Title: rps-22 Ribosomal Protein, Small subunit, Caenorhabditis elegans

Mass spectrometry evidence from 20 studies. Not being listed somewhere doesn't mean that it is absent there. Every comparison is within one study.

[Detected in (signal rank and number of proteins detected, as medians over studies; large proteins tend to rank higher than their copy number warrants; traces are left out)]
- gonad  #32 of 2500 (1 study)
- whole body  #76 of 4900 (4 studies, 38 to 180)
- intestine  #52 of 2100 (1 study)
- larva  #92 of 3300 (1 study)
- young adult  #110 of 4900 (3 studies, 59 to 280)
- whole animal  #82 of 2200 (3 studies, 57 to 290)
- whole organism  #150 of 3800 (3 studies, 140 to 200)
- adult worm  #110 of 2100 (1 study)
- germline  #93 of 720 (1 study)
- dauer larva  #270 of 3100 (1 study)

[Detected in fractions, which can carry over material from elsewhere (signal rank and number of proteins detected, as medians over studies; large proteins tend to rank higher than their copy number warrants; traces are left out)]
- whole-animal lysate, insoluble fraction  #180 of 2700 (1 study)
- whole-animal lysate, soluble fraction  #250 of 4000 (1 study)

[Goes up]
- whole daf-2(e1370) mutant Caenorhabditis elegans larvae | L3 larvae (exiting dauer) vs dauer larvae | 3.9× (n=3)
- insoluble fraction of lysate from non-synchronized hsp-17 deletion Caenorhabditis elegans heated at 37 °C | added Sip1 vs no added chaperone | 1.9× (n=4)

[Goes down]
- single whole adult Caenorhabditis elegans worms | adult day 10 vs adult day 1 | 3.2× (n=10)
- single whole adult Caenorhabditis elegans worms | adult day 5 vs adult day 1 | 3.3× (n=11)
- whole L1 larvae of Caenorhabditis elegans (wild type N2) | UV-B (60 mJ/cm2, 6 h) vs mock treatment | 1.9× (n=5)
- whole L1 larvae of Caenorhabditis elegans lin-52(n771) mutants | UV-B (60 mJ/cm2, 6 h) vs mock treatment | 1.9× (n=5)
- whole adult C. elegans worms | day 5 vs day 1 of adulthood, wild type | 2× (n=4)
- whole adult C. elegans worms | day 15 vs day 1 of adulthood, wild type | 2.7× (n=4)
- whole adult Caenorhabditis elegans worms fed E. coli HT115 | tif-1A RNAi vs control RNAi at adult day 12 | 1.7× (n=5)
- whole adult Caenorhabditis elegans worms fed E. coli HT115 | adult day 12 vs adult day 2, both control RNAi | 1.5× (n=5)

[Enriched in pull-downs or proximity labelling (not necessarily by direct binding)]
- TurboID proximity-labelling pull-downs from adult Caenorhabditis elegans | TurboID::PRG-1 pull-down vs TurboID::PIE-1 3'UTR control | 2.2× (n=3)